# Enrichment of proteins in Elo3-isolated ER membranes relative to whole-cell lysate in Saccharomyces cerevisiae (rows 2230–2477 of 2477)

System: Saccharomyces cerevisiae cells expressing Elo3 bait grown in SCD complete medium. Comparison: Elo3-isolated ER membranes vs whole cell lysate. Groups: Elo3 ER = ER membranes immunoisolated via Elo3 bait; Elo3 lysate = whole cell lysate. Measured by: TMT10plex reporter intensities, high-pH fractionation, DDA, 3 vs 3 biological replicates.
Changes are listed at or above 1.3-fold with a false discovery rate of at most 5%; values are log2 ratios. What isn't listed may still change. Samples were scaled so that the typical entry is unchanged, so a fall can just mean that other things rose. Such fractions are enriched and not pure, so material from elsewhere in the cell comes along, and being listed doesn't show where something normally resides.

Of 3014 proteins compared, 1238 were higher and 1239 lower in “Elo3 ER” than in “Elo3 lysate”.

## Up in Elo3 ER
gene,protein_name,log2_fold_change,replicates_agreeing,q
PRK1,Actin-regulating kinase PRK1,+0.6,3/3,0.002
TAH11,Cell division cycle protein CDT1,+0.6,3/3,0.001
KIN2,Serine/threonine-protein kinase KIN2,+0.6,3/3,0.002
TAF5,SAGA complex/transcription factor TFIID complex subunit TAF5,+0.6,3/3,0.0007
RET1,DNA-directed RNA polymerase III subunit RPC2,+0.6,3/3,0.007
YDL073W,UPF0592 protein YDL073W,+0.6,3/3,0.002
DUN1,DNA damage response protein kinase DUN1,+0.6,3/3,0.002
DEG1,tRNA pseudouridine(38/39) synthase,+0.6,3/3,0.0008
BEM1,Bud emergence protein 1,+0.6,3/3,0.001
ASK10,Activator of SKN7 protein 10,+0.6,3/3,0.003
LTE1,Guanine nucleotide exchange factor LTE1,+0.6,3/3,0.01
PEX5,Peroxisomal targeting signal receptor,+0.6,3/3,0.006
CDC24,Cell division control protein 24,+0.6,3/3,0.002
RTS1,Serine/threonine-protein phosphatase 2A 56 kDa regulatory subunit delta isoform,+0.6,3/3,0.003
SMC6,Structural maintenance of chromosomes protein 6,+0.6,3/3,0.002
YGR237C,Uncharacterized protein YGR237C,+0.6,3/3,0.001
ORC5,Origin recognition complex subunit 5,+0.6,3/3,0.001
ESL2,EST/SMG-like protein 2,+0.6,3/3,0.002
MDR1,GTPase-activating protein GYP2,+0.6,3/3,0.0007
RPS2,Small ribosomal subunit protein uS5,+0.6,3/3,0.01
RPG1,Eukaryotic translation initiation factor 3 subunit A,+0.5,3/3,0.002
AIM9,"Altered inheritance of mitochondria protein 9, mitochondrial",+0.5,3/3,0.003
SEC16,COPII coat assembly protein SEC16,+0.5,3/3,0.001
YBR225W,Uncharacterized protein YBR225W,+0.5,3/3,0.002
DNA2,DNA replication ATP-dependent helicase/nuclease DNA2,+0.5,3/3,0.005
RTT101,Cullin-8,+0.5,3/3,0.002
INO80,Chromatin-remodeling ATPase INO80,+0.5,3/3,0.0008
NUP84,Nucleoporin NUP84,+0.5,3/3,0.004
TRA1,SAGA complex/NuA4 acetyltransferase complex subunit TRA1,+0.5,3/3,0.001
SKG3,Protein SKG3,+0.5,3/3,0.003
COG1,Conserved oligomeric Golgi complex subunit 1,+0.5,3/3,0.03
RPM2,"Ribonuclease P protein component, mitochondrial",+0.5,3/3,0.003
VMA5,V-type proton ATPase subunit C,+0.5,3/3,0.01
RPL10,Large ribosomal subunit protein uL16,+0.5,3/3,0.01
RAD53,Serine/threonine-protein kinase RAD53,+0.5,3/3,0.007
NUP145,Nucleoporin NUP145,+0.5,3/3,0.002
ZNG1,Zinc-regulated GTPase metalloprotein activator 1,+0.5,3/3,0.003
PSY2,Serine/threonine-protein phosphatase 4 regulatory subunit 3,+0.5,3/3,0.05
RRP12,Ribosomal RNA-processing protein 12,+0.5,3/3,0.002
RPS3,Small ribosomal subunit protein uS3,+0.5,3/3,0.004
KRE33,RNA cytidine acetyltransferase,+0.5,3/3,0.002
YTA6,Probable 26S proteasome subunit YTA6,+0.5,3/3,0.004
YPK3,Serine/threonine-protein kinase YPK3,+0.5,3/3,0.01
IML2,Inclusion body clearance protein IML2,+0.5,3/3,0.002
RAD2,DNA repair protein RAD2,+0.5,3/3,0.004
BEM4,GTPase-GDP dissociation stimulator BEM4,+0.5,3/3,0.005
CRM2,Homeostatic regulator of DAG,+0.5,3/3,0.002
KOG1,Target of rapamycin complex 1 subunit KOG1,+0.5,3/3,0.007
MAK21,Ribosome biogenesis protein MAK21,+0.5,3/3,0.001
KAR3,Kinesin-like protein KAR3,+0.5,3/3,0.004
DYN1,"Dynein heavy chain, cytoplasmic",+0.5,3/3,0.01
RAV1,Regulator of V-ATPase in vacuolar membrane protein 1,+0.5,3/3,0.005
MCM4,DNA replication licensing factor MCM4,+0.5,3/3,0.02
HSH155,U2 snRNP component HSH155,+0.5,3/3,0.003
SGT1,Protein SGT1,+0.5,3/3,0.01
RMI1,RecQ-mediated genome instability protein 1,+0.5,3/3,0.003
SPP382,Pre-mRNA-splicing factor SPP382,+0.5,3/3,0.002
GYP5,GTPase-activating protein GYP5,+0.5,3/3,0.002
PKH3,Serine/threonine-protein kinase PKH3,+0.5,3/3,0.009
VPS1,Vacuolar protein sorting-associated protein 1,+0.5,3/3,0.002
EAF1,Chromatin modification-related protein EAF1,+0.5,3/3,0.003
RAV2,Regulator of V-ATPase in vacuolar membrane protein 2,+0.5,3/3,0.004
BUD22,Bud site selection protein 22,+0.5,3/3,0.01
BUL2,Ubiquitin ligase-binding protein BUL2,+0.5,3/3,0.002
AIM18,"Altered inheritance of mitochondria protein 18, mitochondrial",+0.5,3/3,0.03
SOV1,"Protein SOV1, mitochondrial",+0.5,3/3,0.004
RVS167,Reduced viability upon starvation protein 167,+0.5,3/3,0.002
THP3,Protein THP3,+0.5,3/3,0.03
PSE1,Importin subunit beta-3,+0.5,3/3,0.002
COQ4,"Ubiquinone biosynthesis protein COQ4, mitochondrial",+0.5,3/3,0.02
NOP56,Nucleolar protein 56,+0.5,3/3,0.04
TFC3,Transcription factor tau 138 kDa subunit,+0.5,3/3,0.001
PRP39,Pre-mRNA-processing factor 39,+0.5,3/3,0.002
NDC80,Kinetochore protein NDC80,+0.5,3/3,0.003
CUE3,RQC trigger complex subunit CUE3,+0.5,3/3,0.003
MET2,Homoserine O-acetyltransferase,+0.5,3/3,0.02
SET3,SET domain-containing protein 3,+0.5,3/3,0.04
SPA2,Protein SPA2,+0.5,3/3,0.004
UTP10,U3 small nucleolar RNA-associated protein 10,+0.5,3/3,0.001
HIR2,Protein HIR2,+0.5,3/3,0.007
FAD1,Flavin adenine dinucleotide synthase,+0.5,3/3,0.007
XRS2,DNA repair protein XRS2,+0.5,3/3,0.008
DBP5,ATP-dependent RNA helicase DBP5,+0.5,3/3,0.003
NUP120,Nucleoporin NUP120,+0.5,3/3,0.003
PEA2,Protein PEA2,+0.5,3/3,0.05
CCA1,"CCA tRNA nucleotidyltransferase, mitochondrial",+0.5,3/3,0.002
BOI2,BEM1-interacting protein 2,+0.5,3/3,0.003
GAL11,Mediator of RNA polymerase II transcription subunit 15,+0.5,3/3,0.01
RKR1,E3 ubiquitin-protein ligase listerin,+0.5,3/3,0.002
CDC9,DNA ligase 1,+0.5,3/3,0.003
PDS5,Sister chromatid cohesion protein PDS5,+0.5,3/3,0.002
CHC1,Clathrin heavy chain,+0.4,3/3,0.005
SIR4,Regulatory protein SIR4,+0.4,3/3,0.005
ORC6,Origin recognition complex subunit 6,+0.4,3/3,0.005
MOT1,TATA-binding protein-associated factor MOT1,+0.4,3/3,0.004
IOC4,ISWI one complex protein 4,+0.4,3/3,0.03
RTC1,Restriction of telomere capping protein 1,+0.4,3/3,0.02
MCD1,Sister chromatid cohesion protein 1,+0.4,3/3,0.01
BUD4,Bud site selection protein 4,+0.4,3/3,0.007
SNF12,Transcription regulatory protein SNF12,+0.4,3/3,0.007
GIN4,Serine/threonine-protein kinase GIN4,+0.4,3/3,0.002
YPR022C,Zinc finger protein YPR022C,+0.4,3/3,0.003
MET18,DNA repair/transcription protein MET18/MMS19,+0.4,3/3,0.004
MSR1,"Arginine--tRNA ligase, mitochondrial",+0.4,3/3,0.01
ROK1,ATP-dependent RNA helicase ROK1,+0.4,3/3,0.003
GYP7,GTPase-activating protein GYP7,+0.4,3/3,0.006
YNL193W,Uncharacterized protein YNL193W,+0.4,3/3,0.005
APL2,AP-1 complex subunit beta-1,+0.4,3/3,0.003
CDC53,Cell division control protein 53,+0.4,3/3,0.003
KIC1,Serine/threonine-protein kinase KIC1,+0.4,3/3,0.007
PEX6,Peroxisomal ATPase PEX6,+0.4,3/3,0.02
TAF6,SAGA complex/transcription factor TFIID complex subunit TAF6,+0.4,3/3,0.005
OSH7,Oxysterol-binding protein homolog 7,+0.4,3/3,0.01
SEA4,SEH-associated protein 4,+0.4,3/3,0.007
DJP1,DnaJ-like protein 1,+0.4,3/3,0.01
BOI1,BEM1-interacting protein 1,+0.4,3/3,0.005
CRM1,Exportin-1,+0.4,3/3,0.007
MHP1,MAP-homologous protein 1,+0.4,3/3,0.02
SMC1,Structural maintenance of chromosomes protein 1,+0.4,3/3,0.005
BUD3,Bud site selection protein 3,+0.4,3/3,0.01
RFC5,Replication factor C subunit 5,+0.4,3/3,0.006
NUP159,Nucleoporin NUP159,+0.4,3/3,0.008
YKR018C,IML2-like protein YKR018C,+0.4,3/3,0.004
GIP3,GLC7-interacting protein 3,+0.4,3/3,0.01

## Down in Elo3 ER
gene,description,log2_fold_change,replicates_agreeing,q
RAD1,DNA repair protein RAD1,-0.6,3/3,0.03
SEC24,Protein transport protein SEC24,-0.6,3/3,0.0008
MSN5,Protein MSN5,-0.6,3/3,0.001
SOK2,Protein SOK2,-0.6,3/3,0.001
SEC27,Coatomer subunit beta',-0.6,3/3,0.002
SPN1,Transcription factor SPN1,-0.6,3/3,0.003
PLP2,Phosducin-like protein 2,-0.6,3/3,0.002
MRPS9,Small ribosomal subunit protein uS9m,-0.6,3/3,0.004
LEO1,RNA polymerase-associated protein LEO1,-0.6,3/3,0.001
TIF4631,Eukaryotic initiation factor 4F subunit p150,-0.6,3/3,0.002
HGH1,Protein HGH1,-0.6,3/3,0.01
TAD1,tRNA-specific adenosine deaminase 1,-0.6,3/3,0.01
CLU1,Clustered mitochondria protein 1,-0.6,3/3,0.001
TPK1,cAMP-dependent protein kinase type 1,-0.6,3/3,0.003
RTT106,Histone chaperone RTT106,-0.6,3/3,0.003
UTR4,Enolase-phosphatase E1,-0.6,3/3,0.01
MET3,Sulfate adenylyltransferase,-0.6,3/3,0.04
PBY1,Probable tubulin--tyrosine ligase PBY1,-0.6,3/3,0.009
EDE1,EH domain-containing and endocytosis protein 1,-0.6,3/3,0.004
CMS1,Protein CMS1,-0.6,3/3,0.001
ATF1,Alcohol O-acetyltransferase 1,-0.6,3/3,0.002
MLP1,Protein MLP1,-0.6,3/3,0.0007
MSC3,Meiotic sister-chromatid recombination protein 3,-0.6,3/3,0.001
YLR118C,Acyl-protein thioesterase 1,-0.6,3/3,0.01
RPN13,26S proteasome regulatory subunit RPN13,-0.6,3/3,0.005
AIM29,Altered inheritance rate of mitochondria protein 29,-0.6,3/3,0.009
RNR1,Ribonucleoside-diphosphate reductase large chain 1,-0.5,3/3,0.02
MKS1,Negative regulator of RAS-cAMP pathway,-0.5,3/3,0.01
YGR266W,Uncharacterized protein YGR266W,-0.5,3/3,0.001
TRM3,tRNA (guanosine(18)-2'-O)-methyltransferase,-0.5,3/3,0.0009
SQS1,Protein SQS1,-0.5,3/3,0.001
GRX5,"Monothiol glutaredoxin-5, mitochondrial",-0.5,3/3,0.02
NAM7,ATP-dependent helicase NAM7,-0.5,3/3,0.003
UTP6,U3 small nucleolar RNA-associated protein 6,-0.5,3/3,0.008
RPC40,DNA-directed RNA polymerases I and III subunit RPAC1,-0.5,3/3,0.008
SPT6,Transcription elongation factor SPT6,-0.5,3/3,0.004
NUP85,Nucleoporin NUP85,-0.5,3/3,0.002
MHO1,MEMO1 family protein MHO1,-0.5,3/3,0.004
DBP9,ATP-dependent RNA helicase DBP9,-0.5,3/3,0.001
RSA3,Ribosome assembly protein 3,-0.5,3/3,0.02
UBP10,Ubiquitin carboxyl-terminal hydrolase 10,-0.5,3/3,0.004
BIO2,"Biotin synthase, mitochondrial",-0.5,3/3,0.008
MSD1,"Aspartate--tRNA ligase, mitochondrial",-0.5,3/3,0.02
GLO3,ADP-ribosylation factor GTPase-activating protein GLO3,-0.5,3/3,0.003
SET5,Histone-lysine N-methyltransferase SET5,-0.5,3/3,0.003
RBS1,RNA-binding suppressor of PAS kinase protein 1,-0.5,3/3,0.007
SRB4,Mediator of RNA polymerase II transcription subunit 17,-0.5,3/3,0.03
KCS1,Inositol hexakisphosphate kinase 1,-0.5,3/3,0.004
PSY4,Serine/threonine-protein phosphatase 4 regulatory subunit 2,-0.5,3/3,0.007
DOA1,Protein DOA1,-0.5,3/3,0.009
GIS1,Transcriptional activator/repressor GIS1,-0.5,3/3,0.005
FKH2,Fork head protein homolog 2,-0.5,3/3,0.04
YLR126C,Putative glutamine amidotransferase YLR126C,-0.5,3/3,0.03
BRE2,COMPASS component BRE2,-0.5,3/3,0.006
HIS5,Histidinol-phosphate aminotransferase,-0.5,3/3,0.007
RAD51,DNA repair protein RAD51,-0.5,3/3,0.007
UTP8,U3 small nucleolar RNA-associated protein 8,-0.5,3/3,0.009
UME6,Transcriptional regulatory protein UME6,-0.5,3/3,0.03
IBA57,"Iron-sulfur cluster assembly factor IBA57, mitochondrial",-0.5,3/3,0.02
LHS1,Heat shock protein 70 homolog LHS1,-0.5,3/3,0.01
MAS1,Mitochondrial-processing peptidase subunit beta,-0.5,3/3,0.002
SNF1,Carbon catabolite-derepressing protein kinase,-0.5,3/3,0.02
YHR122W,MIP18 family protein YHR122W,-0.5,3/3,0.007
EDC3,Enhancer of mRNA-decapping protein 3,-0.5,3/3,0.001
POP5,Ribonuclease P/MRP protein subunit POP5,-0.5,3/3,0.01
PEP4,Saccharopepsin,-0.5,3/3,0.03
MEX67,mRNA export factor MEX67,-0.5,3/3,0.03
YMR178W,Uncharacterized protein YMR178W,-0.5,3/3,0.01
WHI3,Protein WHI3,-0.5,3/3,0.02
YHR202W,Uncharacterized protein YHR202W,-0.5,3/3,0.01
GSP1,GTP-binding nuclear protein GSP1/CNR1,-0.5,3/3,0.04
YDL144C,Uncharacterized protein YDL144C,-0.5,3/3,0.004
CKI1,Choline kinase,-0.5,3/3,0.03
SLU7,Pre-mRNA-splicing factor SLU7,-0.5,3/3,0.01
FSH3,Family of serine hydrolases 3,-0.5,3/3,0.03
GET4,Golgi to ER traffic protein 4,-0.5,3/3,0.004
SOL2,6-phosphogluconolactonase-like protein 2,-0.5,3/3,0.03
CLP1,mRNA cleavage and polyadenylation factor CLP1,-0.5,3/3,0.01
EHD3,Small ribosomal subunit protein mS47,-0.5,3/3,0.005
YVH1,Tyrosine-protein phosphatase YVH1,-0.5,3/3,0.002
RBA50,RNA polymerase II-associated protein RBA50,-0.5,3/3,0.02
NUP116,Nucleoporin NUP116/NSP116,-0.5,3/3,0.001
STR2,Cystathionine gamma-synthase,-0.5,3/3,0.006
RVB2,RuvB-like protein 2,-0.5,3/3,0.003
HEM15,"Ferrochelatase, mitochondrial",-0.5,3/3,0.02
TRP5,Tryptophan synthase,-0.5,3/3,0.008
CTR86,Ataxin-10 homolog,-0.5,3/3,0.04
NGG1,SAGA complex subunit NGG1,-0.5,3/3,0.01
GPN2,GPN-loop GTPase 2,-0.5,3/3,0.05
PHO4,Phosphate system positive regulatory protein PHO4,-0.5,3/3,0.004
YLR287C,Uncharacterized protein YLR287C,-0.4,3/3,0.006
SSU72,RNA polymerase II subunit A C-terminal domain phosphatase SSU72,-0.4,3/3,0.01
ILV2,"Acetolactate synthase catalytic subunit, mitochondrial",-0.4,3/3,0.006
CAP2,F-actin-capping protein subunit beta,-0.4,3/3,0.03
MAF1,Repressor of RNA polymerase III transcription MAF1,-0.4,3/3,0.003
AGE2,ADP-ribosylation factor GTPase-activating protein effector protein 2,-0.4,3/3,0.004
ECM32,Putative ATP-dependent RNA helicase ECM32,-0.4,3/3,0.009
TAF12,SAGA complex/transcription factor TFIID complex subunit TAF12,-0.4,3/3,0.003
MLP2,Protein MLP2,-0.4,3/3,0.004
UTR1,NAD(+) kinase,-0.4,3/3,0.03
TDA1,Serine/threonine-protein kinase TDA1,-0.4,3/3,0.008
NFS1,"Cysteine desulfurase, mitochondrial",-0.4,3/3,0.03
CDC10,Cell division control protein 10,-0.4,3/3,0.02
RSA4,Ribosome assembly protein 4,-0.4,3/3,0.04
FOL2,GTP cyclohydrolase 1,-0.4,3/3,0.04
UBP15,Ubiquitin carboxyl-terminal hydrolase 15,-0.4,3/3,0.003
VMA22,Vacuolar ATPase assembly protein VMA22,-0.4,3/3,0.007
RTT10,tRNA (34-2'-O)-methyltransferase regulator RTT10,-0.4,3/3,0.02
CDC3,Cell division control protein 3,-0.4,3/3,0.006
XRN1,5'-3' exoribonuclease 1,-0.4,3/3,0.007
KEL2,Kelch repeat-containing protein 2,-0.4,3/3,0.005
BUD27,Bud site selection protein 27,-0.4,3/3,0.003
RBG2,Ribosome-interacting GTPase 2,-0.4,3/3,0.006
DIP2,U3 small nucleolar RNA-associated protein 12,-0.4,3/3,0.004
SPB4,ATP-dependent rRNA helicase SPB4,-0.4,3/3,0.006
NOT3,General negative regulator of transcription subunit 3,-0.4,3/3,0.004
TIF1,ATP-dependent RNA helicase eIF4A,-0.4,3/3,0.04
RPN7,26S proteasome regulatory subunit RPN7,-0.4,3/3,0.02
HBS1,Elongation factor 1 alpha-like protein,-0.4,3/3,0.04
GET3,ATPase GET3,-0.4,3/3,0.01
RRP6,Exosome complex exonuclease RRP6,-0.4,3/3,0.03
REE1,Regulation of enolase protein 1,-0.4,3/3,0.005
TUB2,Tubulin beta chain,-0.4,3/3,0.03
SHS1,Seventh homolog of septin 1,-0.4,3/3,0.02